Protein composition of mouse cerebrospinal fluid [1-238 of 714]

Cerebrospinal fluid was collected from individual mice and its proteins were digested and measured directly by label-free mass spectrometry, without the glycoprotein enrichment the study used for cultured brain cells. CSF bathes the brain and spinal cord. It holds proteins filtered from blood plasma together with proteins secreted or shed by brain cells and by the choroid plexus. It served as an in vivo reference for tracing which brain cell types release which secreted proteins.

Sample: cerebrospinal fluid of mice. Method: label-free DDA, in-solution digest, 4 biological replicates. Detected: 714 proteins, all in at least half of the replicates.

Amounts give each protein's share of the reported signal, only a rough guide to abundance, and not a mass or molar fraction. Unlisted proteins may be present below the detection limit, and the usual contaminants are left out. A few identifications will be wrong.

Alb: 31%; Ttr: 3.6%; Serpina1d: 3.3%; Ptgds: 3%; Serpina3k: 2.9%; Enpp2: 2.6%; Cdh4: 2.4%; Cst3: 2.2%; Apoe: 2%; Tf: 1.9%; Sparcl1: 1.6%; Clu: 1.4%; Hpx: 1.3%; Serpina1c/Serpina1a: 1.1%; Serpina1e: 1.1%; Agt: 0.88%; Apoa1: 0.77%; C3: 0.58%; Pcsk1n: 0.57%; Actg1: 0.53%; Gc: 0.53%; Ahsg: 0.5%; Chgb: 0.47%; Apoa4: 0.46%; App: 0.41%; Scg3: 0.4%.
Pzp: 0.39%; Chga: 0.39%; Atp1a3: 0.34%; Gsn: 0.34%; Kng1: 0.33%; Scg2: 0.33%; C4b: 0.32%; Cp: 0.32%; Atp5f1b: 0.31%; Mug1: 0.31%; A2m: 0.31%; Ncam1: 0.29%; Vdac1: 0.29%; Aplp1: 0.29%; Atp5f1a: 0.26%; Slc25a4: 0.25%; Pltp: 0.25%; Serpinc1: 0.24%; Hexb: 0.22%; Hspd1: 0.21%; Gm2a: 0.21%; Atp6ap1: 0.19%; Pkm: 0.19%; Serping1: 0.18%; Cdh2: 0.17%; Ighg2b: 0.17%.
Tuba1b: 0.16%; Cpe: 0.16%; Apod: 0.16%; Plg: 0.15%; Serpina1b: 0.15%; Mup1: 0.14%; Ckb: 0.13%; Cntn1: 0.13%; Orm1: 0.13%; Gapdh: 0.13%; Fn1: 0.12%; Vtn: 0.12%; Vdac2: 0.11%; Sparc: 0.11%; Uqcrc1: 0.11%; Scg5: 0.11%; Lsamp: 0.1%; Gnb2: 0.1%; Ctsd: 0.097%; Pla2g7: 0.095%; Phb1: 0.095%; Apoh: 0.094%; Nell2: 0.094%; Serpinf2: 0.091%; Serpinf1: 0.089%; Ndufs1: 0.088%.
Nrcam: 0.087%; Qsox1: 0.086%; Ntm: 0.086%; Cfb: 0.083%; B2m: 0.081%; Spp1: 0.08%; Sod1: 0.078%; Ctsb: 0.078%; Thy1: 0.078%; Cfh: 0.077%; Camk2a: 0.075%; Lyz2: 0.074%; Dkk3: 0.072%; Clstn1: 0.072%; Eno1: 0.071%; Uqcrfs1: 0.069%; Nptx1: 0.067%; Cfd: 0.067%; Ckm: 0.066%, seen in 3 of 4; Atp5f1c: 0.065%; Chl1: 0.065%; Igfbp2: 0.065%; P01864 (Ig gamma-2A chain C region secreted form): 0.064%; Aplp2: 0.063%; Slc25a22: 0.063%; Serpina3n: 0.063%.
Penk: 0.063%; Aldoa: 0.062%; Sema7a: 0.062%; Inhca: 0.061%; F2: 0.06%; Nrxn3: 0.059%; Bcan: 0.059%; Ldhb: 0.058%; Cntn2: 0.058%; Coch: 0.058%; Pam: 0.057%; Hp: 0.057%; Atp1a1: 0.056%; Ces1c: 0.055%; Cdh13: 0.054%; Vdac3: 0.054%; Atp2b1: 0.053%; Serpind1: 0.053%; Fbln1: 0.053%; Cacna2d1: 0.053%; Uqcrc2: 0.053%; Fetub: 0.052%; Rbp4: 0.052%; Syt1: 0.051%; Psap: 0.05%; Ndufv1: 0.049%.
Uba52/Rps27a/Ubb/…: 0.048%; Ptprn2: 0.048%; Ndufa5: 0.047%; Ywhaz: 0.047%; Pik3ip1: 0.047%; Ogn: 0.047%; Afm: 0.046%; Nptxr: 0.046%; Ndufs2: 0.046%; Gnao1: 0.046%; Ccn3: 0.044%; Atp1a2: 0.042%; Cox5b: 0.042%; Sod3: 0.042%; Ptprz1: 0.041%; Ly6h: 0.041%; Tomm70: 0.04%; Ppia: 0.04%; Hspa8: 0.039%; B4gat1: 0.039%; Itih2: 0.039%; Slc1a2: 0.039%; P03987 (Ig gamma-3 chain C region): 0.039%; Efemp1: 0.039%; Slc25a3: 0.038%; Cnp: 0.038%.
Serpini1: 0.037%; Lbp: 0.036%; Slc25a11: 0.036%; Aldh5a1: 0.036%; Letm1: 0.036%; Prnp: 0.035%; Atp6v1b2: 0.035%; Reln: 0.034%; Dld: 0.034%; Sez6l2: 0.033%; Oxct1: 0.033%; Ctsl: 0.033%; Csf1r: 0.033%; Azgp1: 0.032%; Atp6v0c: 0.032%; Lum: 0.032%; Nucb1: 0.032%; Fgg: 0.032%; Tcn2: 0.031%; C8a: 0.03%; Aco2: 0.03%; Tubb4b: 0.03%; Igkc: 0.029%; C9: 0.029%; C8b: 0.029%; Ckmt1: 0.029%.
Igf2: 0.029%; Slc25a12: 0.029%; Hcrt: 0.028%; Cpq: 0.028%; Ndufa10: 0.027%; Fam3c: 0.027%; Sptan1: 0.027%; Itm2b: 0.027%; Nrxn1: 0.026%; Mtco2: 0.026%; Cfi: 0.026%; Lgals3bp: 0.025%; Gpd2: 0.025%; Ctsa: 0.025%; Serpina6: 0.025%; Dag1: 0.025%; H3c2: 0.024%; Sez6l: 0.024%; Atp6v0a1: 0.024%; Pebp1: 0.024%; Cadm3: 0.024%; Gpr37l1: 0.023%; Atp2b2: 0.023%; Fstl1: 0.023%; Cltc: 0.023%; Mup2: 0.023%.
Man2b1: 0.022%; Tpi1: 0.022%; Negr1: 0.022%; Actc1/Acta2/Actg2/…: 0.021%; Calm3/Calm2/Calm1: 0.021%; Hadha: 0.021%; Prdx2: 0.021%; Hspg2: 0.021%; Pros1: 0.02%; Ly86: 0.02%; Gnb1: 0.02%; Cadm4: 0.02%; Fh: 0.02%; Ndufa9: 0.02%; Gpld1: 0.02%; Idh3a: 0.02%; Glud1: 0.02%; P01631 (Ig kappa chain V-II region 26-10): 0.019%; Igfbp4: 0.019%; Mdh1: 0.019%; Immt: 0.019%; P01878 (Ig alpha chain C region): 0.019%; Sucla2: 0.018%; Lrrc4b: 0.018%; Atp2a2: 0.018%; C5: 0.018%.
Pdhb: 0.018%; Pnoc: 0.018%; Ctsz: 0.018%; Maoa: 0.018%.

Plasma-derived proteins such as albumin, serpins, transferrin and hemopexin rank high alongside classic CSF markers made in the brain or choroid plexus, including transthyretin, prostaglandin D2 synthase, cystatin C and apolipoprotein E. Neuronal secretory granule proteins (chromogranins, secretogranins, ProSAAS) and shed ectodomains such as APP and NCAM1 point to a contribution from neurons. Several mitochondrial proteins are also detected, which likely reflects some tissue carried over during CSF collection.